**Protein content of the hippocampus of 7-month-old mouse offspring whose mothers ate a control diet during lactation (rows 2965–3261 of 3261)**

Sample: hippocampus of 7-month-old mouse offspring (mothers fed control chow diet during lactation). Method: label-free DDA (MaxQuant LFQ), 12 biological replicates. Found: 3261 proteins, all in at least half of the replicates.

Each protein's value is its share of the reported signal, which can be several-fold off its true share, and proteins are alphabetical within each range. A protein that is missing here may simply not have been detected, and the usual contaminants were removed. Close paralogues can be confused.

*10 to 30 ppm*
Gene	Protein name
2410002F23Rik	RIKEN cDNA 2410002F23 gene
5031439G07Rik	Uncharacterized protein KIAA0930 homolog
Aamdc	Mth938 domain-containing protein
Abcb1a	ATP-dependent translocase ABCB1
Abcb9	ABC-type oligopeptide transporter ABCB9
Abhd17b	Alpha/beta hydrolase domain-containing protein 17B
Acbd3	Golgi resident protein GCP60
Adck1	AarF domain-containing protein kinase 1
Akt2	RAC-beta serine/threonine-protein kinase
Ampd3	AMP deaminase 3
Ankrd29	Ankyrin repeat domain 29
Anln	Anillin
Ap1s2	AP-1 complex subunit sigma-2
Arhgap5	Rho GTPase-activating protein 5
Arhgef12	Rho guanine nucleotide exchange factor 12
Arih1	E3 ubiquitin-protein ligase ARIH1
Arl2	ADP-ribosylation factor-like protein 2
Arpc1b	Actin-related protein 2/3 complex subunit 1B
As3mt	Arsenite methyltransferase
Atrn	Attractin
Bag4	BAG family molecular chaperone regulator 4
Bcl2l1	Bcl-2-like protein 1
Bcl7a	B-cell CLL/lymphoma 7 protein family member A
Birc6	Dual E2 ubiquitin-conjugating enzyme/E3 ubiquitin-protein ligase BIRC6
Brinp2	BMP/retinoic acid-inducible neural-specific protein 2
C3	Complement C3
Cad	Multifunctional protein CAD
Camk2n1/Camk2n2	Calcium/calmodulin-dependent protein kinase II inhibitor 1
Camsap1	Calmodulin-regulated spectrin-associated protein 1
Cbarp	Voltage-dependent calcium channel beta subunit-associated regulatory protein
Cc2d1a	Coiled-coil and C2 domain-containing protein 1A
Cdc5l	Cell division cycle 5-like protein
Cdk17	Cyclin-dependent kinase 17
Cers1	Ceramide synthase 1
Chkb	Choline/ethanolamine kinase
Clptm1l	Lipid scramblase CLPTM1L
Cluh	Clustered mitochondria protein homolog
Cnot9	CCR4-NOT transcription complex subunit 9
Cnpy3	Protein canopy homolog 3
Coa7	Cytochrome c oxidase assembly factor 7
Commd3	COMM domain-containing protein 3
Coro2a	Coronin-2A
Cpeb3	Cytoplasmic polyadenylation element-binding protein 3
Cpsf7	Cleavage and polyadenylation specificity factor subunit 7
Crot	Peroxisomal carnitine O-octanoyltransferase
Csmd2	CUB and Sushi multiple domains 2
Ctnnbl1	Beta-catenin-like protein 1
Ddc	Aromatic-L-amino-acid decarboxylase
Dhx30	ATP-dependent RNA helicase DHX30
Dhx36	ATP-dependent DNA/RNA helicase DHX36
Dip2a	Disco-interacting protein 2 homolog A
Dkk3	Dickkopf-related protein 3
Dmxl1	DmX-like protein 1
Dpp9	Dipeptidyl peptidase 9
Drg1	Developmentally-regulated GTP-binding protein 1
Dtx3	Probable E3 ubiquitin-protein ligase DTX3
Eefsec	Selenocysteine-specific elongation factor
Efnb3	Ephrin-B3
Eif2b4	Translation initiation factor eIF2B subunit delta
Emc3	ER membrane protein complex subunit 3
Epha7	Ephrin type-A receptor 7
Ephb2	Ephrin type-B receptor 2
Eps15	Epidermal growth factor receptor substrate 15
Esyt1	Extended synaptotagmin-1
Exoc6	Exocyst complex component 6
Fam177a1	Protein FAM177A1
Fam234b	Protein FAM234B
Fam91a1	Protein FAM91A1
Fdxr	NADPH:adrenodoxin oxidoreductase, mitochondrial
Folh1	Glutamate carboxypeptidase 2
Folr1	Folate receptor alpha
Frmd4a	FERM domain-containing protein 4A
Fundc2	FUN14 domain-containing protein 2
Gatb	Glutamyl-tRNA(Gln) amidotransferase subunit B, mitochondrial
Gc	Vitamin D-binding protein
Gcat	2-amino-3-ketobutyrate coenzyme A ligase, mitochondrial
Gdpgp1	GDP-D-glucose phosphorylase 1
Gid8	Glucose-induced degradation protein 8 homolog
Glb1	Beta-galactosidase
Gmds	GDP-mannose 4,6 dehydratase
Gnb4	Guanine nucleotide-binding protein subunit beta-4
Gpcpd1	Glycerophosphocholine phosphodiesterase GPCPD1
Grip1	Glutamate receptor-interacting protein 1
Gys1	Glycogen [starch] synthase, muscle
Hax1	HCLS1-associated protein X-1
Hectd3	E3 ubiquitin-protein ligase HECTD3
Herc4	Probable E3 ubiquitin-protein ligase HERC4
Hexa	Beta-hexosaminidase subunit alpha
Hsd11b1	11-beta-hydroxysteroid dehydrogenase 1
Ica1	Islet cell autoantigen 1
Ift22	Intraflagellar transport protein 22 homolog
Il1rapl1	Interleukin-1 receptor accessory protein-like 1
Itch	E3 ubiquitin-protein ligase Itchy
Jup	Junction plakoglobin
Kcnn2	Small conductance calcium-activated potassium channel protein 2
Kif5a	Kinesin heavy chain isoform 5A
Klhl22	Kelch-like protein 22
Kng1	Kininogen-1
Lactb2	Endoribonuclease LACTB2
Lars2	Probable leucine--tRNA ligase, mitochondrial
Lgi2	Leucine-rich repeat LGI family member 2
Lgi3	Leucine-rich repeat LGI family member 3
Lims1/Lims2	LIM and senescent cell antigen-like-containing domain protein 1
Lpcat4	Lysophospholipid acyltransferase LPCAT4
Lrrc73	Leucine-rich repeat-containing protein 73
Lrsam1	E3 ubiquitin-protein ligase LRSAM1
Map9	Microtubule-associated protein 9
Mbnl2	Muscleblind-like protein 2
Mia3	Transport and Golgi organization protein 1 homolog
Mical3	[F-actin]-monooxygenase MICAL3
Mipep	Mitochondrial intermediate peptidase
Mms19	MMS19 nucleotide excision repair protein homolog
Mrpl10	Large ribosomal subunit protein uL10m
Mrpl21	Large ribosomal subunit protein bL21m
Mrpl47	Large ribosomal subunit protein uL29m
Mrps2	Small ribosomal subunit protein uS2m
Mrps35	Small ribosomal subunit protein mS35
Mrps7	Small ribosomal subunit protein uS7m
Mrps9	Small ribosomal subunit protein uS9m
Mta1	Metastasis-associated protein MTA1
Mtatp6	ATP synthase F(0) complex subunit a
Mtmr12	Myotubularin-related protein 12
Mvb12b	Multivesicular body subunit 12B
Mybbp1a	Myb-binding protein 1A
Mycbp	c-Myc-binding protein
Naa50	N-alpha-acetyltransferase 50
Naprt	Nicotinate phosphoribosyltransferase
Nat14	Probable N-acetyltransferase 14
Ncstn	Nicastrin
Ndel1	Nuclear distribution protein nudE-like 1
Ngly1	Peptide-N(4)-(N-acetyl-beta-glucosaminyl)asparagine amidase
Nlrx1	NLR family member X1
Nrdc	Nardilysin
Nrp2	Neuropilin-2
Nudcd1	NudC domain-containing protein 1
Nudt16	U8 snoRNA-decapping enzyme
Nudt16l1	Tudor-interacting repair regulator protein
Nudt5	ADP-sugar pyrophosphatase
Nup155	Nuclear pore complex protein Nup155
Ogfr	Opioid growth factor receptor
Otud7a	OTU domain-containing protein 7A
Pcbd2	Pterin-4-alpha-carbinolamine dehydratase 2
Pde4b	Phosphodiesterase
Pdlim5	PDZ and LIM domain protein 5
Pgam5	Serine/threonine-protein phosphatase PGAM5, mitochondrial
Phf5a	PHD finger-like domain-containing protein 5A
Pi4k2a	Phosphatidylinositol 4-kinase type 2-alpha
Pik3c3	Phosphatidylinositol 3-kinase catalytic subunit type 3
Pkp2	Plakophilin-2
Plekhg5	Pleckstrin homology domain-containing family G member 5
Plxna2	Plexin-A2
Plxnc1	Plexin-C1
Pon2	Serum paraoxonase/arylesterase 2
Psmg1	Proteasome assembly chaperone 1
QNG1	Queuosine 5'-phosphate N-glycosylase/hydrolase
Qrsl1	Glutamyl-tRNA(Gln) amidotransferase subunit A, mitochondrial
Rab2b	Ras-related protein Rab-2B
Rab30	Ras-related protein Rab-30
Rab33a	Ras-related protein Rab-33A
Rab3ip	Rab-3A-interacting protein
Rer1	Protein RER1
Rfk	Riboflavin kinase
Rhot2	Mitochondrial Rho GTPase 2
Rps6ka5	Ribosomal protein S6 kinase alpha-5
Sacs	Sacsin
Sdf2	Stromal cell-derived factor 2
Sel1l	Protein sel-1 homolog 1
Sephs2	Selenide, water dikinase 2
Serpina1c	Alpha-1-antitrypsin 1-3
Serpinb9b	R86
Serpinh1	Serpin H1
Sf3a2	Splicing factor 3A subunit 2
Sh2b1	SH2B adapter protein 1
Sh3kbp1	SH3 domain-containing kinase-binding protein 1
Slc12a9	Solute carrier family 12 member 9
Slc6a9	Sodium- and chloride-dependent glycine transporter 1
Slc7a10	Asc-type amino acid transporter 1
Slitrk5	SLIT and NTRK-like protein 5
Smarce1	SWI/SNF-related matrix-associated actin-dependent regulator of chromatin subfamily E member 1
Smcr8	Guanine nucleotide exchange protein SMCR8
Snrpg	Small nuclear ribonucleoprotein G
Snx16	Sorting nexin-16
Sphkap	A-kinase anchor protein SPHKAP
Spire1	Protein spire homolog 1
Spock2	Testican-2
Sqor	Sulfide:quinone oxidoreductase, mitochondrial
Srp72	Signal recognition particle subunit SRP72
Srrm1	Serine/arginine repetitive matrix protein 1
Stambp	STAM-binding protein
Ston2	Stonin-2
Stx17	Syntaxin-17
Svop	Synaptic vesicle 2-related protein
Tars2	Threonine--tRNA ligase, mitochondrial
Tbc1d13	TBC1 domain family member 13
Tbcc	Tubulin-specific chaperone C
Tbcel	Tubulin-specific chaperone cofactor E-like protein
Tbck	TBC domain-containing protein kinase-like protein
Tbrg4	FAST kinase domain-containing protein 4
Tdrkh	Tudor and KH domain-containing protein
Tkfc	Triokinase/FMN cyclase
Tmem132a	Transmembrane protein 132A
Tnpo1	Transportin-1
Tpmt	Thiopurine S-methyltransferase
Tsc1	Hamartin
Ttc38	Tetratricopeptide repeat protein 38
Ttc39c	Tetratricopeptide repeat protein 39C
Ttc9b	Tetratricopeptide repeat protein 9B
Tusc2	Tumor suppressor candidate 2
Txndc9	Thioredoxin domain-containing protein 9
U2surp	U2 snRNP-associated SURP motif-containing protein
Ube2q1	Ubiquitin-conjugating enzyme E2 Q1
Ube4b	Ubiquitin conjugation factor E4 B
Ublcp1	Ubiquitin-like domain-containing CTD phosphatase 1
Upf2	Regulator of nonsense transcripts 2
Uros	Uroporphyrinogen-III synthase
Usp19	Ubiquitin carboxyl-terminal hydrolase 19
Usp24	Ubiquitin carboxyl-terminal hydrolase 24
Usp32	Ubiquitin carboxyl-terminal hydrolase 32
Usp8	Ubiquitin carboxyl-terminal hydrolase 8
Vps26c	Vacuolar protein sorting-associated protein 26C
Vps36	Vacuolar protein-sorting-associated protein 36
Vti1b	Vesicle transport through interaction with t-SNAREs homolog 1B
Vwa1	von Willebrand factor A domain-containing protein 1
Washc2	WASH complex subunit 2
Washc4	WASH complex subunit 4
Wdr11	WD repeat-containing protein 11
Wdr41	WD repeat-containing protein 41
Xrn2	5'-3' exoribonuclease 2
Yars2	Tyrosine--tRNA ligase, mitochondrial
Zc3h15	Zinc finger CCCH domain-containing protein 15
Zfand2b	AN1-type zinc finger protein 2B
Znf207	BUB3-interacting and GLEBS motif-containing protein ZNF207

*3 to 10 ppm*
Gene	Protein
Acsl5	Long-chain-fatty-acid--CoA ligase 5
Adcy3	Adenylate cyclase type 3
Agtpbp1	Cytosolic carboxypeptidase 1
Amdhd2	N-acetylglucosamine-6-phosphate deacetylase
Anpep	Aminopeptidase N
Apip	Methylthioribulose-1-phosphate dehydratase
Ccdc88a	Girdin
Cdc16	Cell division cycle protein 16 homolog
Clic6	Chloride intracellular channel protein 6
Cul4b	Cullin-4B
Dnajc16	DnaJ homolog subfamily C member 16
Dock1	Dedicator of cytokinesis protein 1
Dpp7	Dipeptidyl peptidase 2
Dtd2	D-aminoacyl-tRNA deacylase 2
Edc3	Enhancer of mRNA-decapping protein 3
Epha6	Ephrin type-A receptor 6
F8a1	40-kDa huntingtin-associated protein
Faim	Fas apoptotic inhibitory molecule 1
Fn1	Fibronectin
Fsd1l	FSD1-like protein
Fubp3	Far upstream element (FUSE) binding protein 3
Gramd1b	Protein Aster-B
Grik2	Glutamate receptor ionotropic, kainate 2
Grk3	G protein-coupled receptor kinase 3
Gstm2	Glutathione S-transferase Mu 2
Hace1	E3 ubiquitin-protein ligase HACE1
Hip1	Huntingtin-interacting protein 1
Hspa13	Heat shock 70 kDa protein 13
Ipo11	Importin-11
Klk1b9	Kallikrein 1-related peptidase b9
Ldah	Lipid droplet-associated hydrolase
Lrrtm2	Leucine-rich repeat transmembrane neuronal protein 2
Luc7l	Putative RNA-binding protein Luc7-like 1
Mars2	Methionine--tRNA ligase, mitochondrial
Meak7	MTOR-associated protein MEAK7
Mrpl37	Large ribosomal subunit protein mL37
Mrps22	Small ribosomal subunit protein mS22
Mrps31	Small ribosomal subunit protein mS31
Ndufaf1	Complex I intermediate-associated protein 30, mitochondrial
Nucb2	Nucleobindin-2
Osbp2	Oxysterol-binding protein 2
Osbpl9	Oxysterol-binding protein-related protein 9
Pak5	Serine/threonine-protein kinase PAK 5
Pbdc1	Protein PBDC1
Prkcd	Protein kinase C delta type
Q9D9H8	Mitochondrial protein C2orf69 homolog
Rapgefl1	Rap guanine nucleotide exchange factor-like 1
Rars2	Probable arginine--tRNA ligase, mitochondrial
Rem2	GTP-binding protein REM 2
Rmnd1	Required for meiotic nuclear division protein 1 homolog
Scfd2	Sec1 family domain-containing protein 2
Slc4a3	Anion exchange protein 3
Sorcs3	VPS10 domain-containing receptor SorCS3
Tbc1d22a	TBC1 domain family member 22A
Tbl1xr1	F-box-like/WD repeat-containing protein TBL1XR1
Tmem9	Proton-transporting V-type ATPase complex assembly regulator TMEM9
Tnfaip8l3	Tumor necrosis factor alpha-induced protein 8-like protein 3
Tsc2	Tuberin
Ttc19	Tetratricopeptide repeat protein 19, mitochondrial
Ufl1	E3 UFM1-protein ligase 1
Ugt8	2-hydroxyacylsphingosine 1-beta-galactosyltransferase
Usp31	Ubiquitin carboxyl-terminal hydrolase
Usp39	Ubiquitin carboxyl-terminal hydrolase 39
Washc3	WASH complex subunit 3

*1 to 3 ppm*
Gene	Name
Arhgef10l	Rho guanine nucleotide exchange factor 10-like protein